**Leucinic acid**

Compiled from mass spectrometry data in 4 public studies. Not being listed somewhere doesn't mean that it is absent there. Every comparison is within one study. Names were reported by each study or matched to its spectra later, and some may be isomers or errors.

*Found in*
- blood serum (Homo sapiens); 1 study
- feces (Mus musculus); 1 study

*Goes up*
- culture supernatant of Eggerthella lenta in defined EDM1 medium | DSM 2243 culture vs uninoculated medium, both with 1 mM acetate at 50 h | 3.1x (n=3)
- culture supernatant of Eggerthella lenta in defined EDM1 medium | AB8n2 culture vs uninoculated medium, both with 1 mM acetate at 50 h | 5x (n=3)
- culture supernatant of Eggerthella lenta in defined EDM1 medium | Valencia culture vs uninoculated medium, both with 1 mM acetate at 50 h | 3.5x (n=3)
- culture supernatant of Eggerthella lenta in defined EDM1 medium | DSM 2243 culture vs uninoculated medium, both with 10 mM acetate at 50 h | 3.8x (n=3); this study has 5 more such comparisons
- feces of female C57BL/6J mice bearing subcutaneous tumors | high-cellulose purified diet with 1.9% inulin vs low-fiber purified diet, both with anti-PD-1 | 3.3x (n=6)
- feces of female C57BL/6J mice bearing subcutaneous tumors | high-cellulose purified diet with 8% inulin vs low-fiber purified diet, both with anti-PD-1 | 7.7x (n=6)
- human HCT-116 colorectal cancer cells | paclitaxel (24 h) vs untreated | 2.2x (n=4)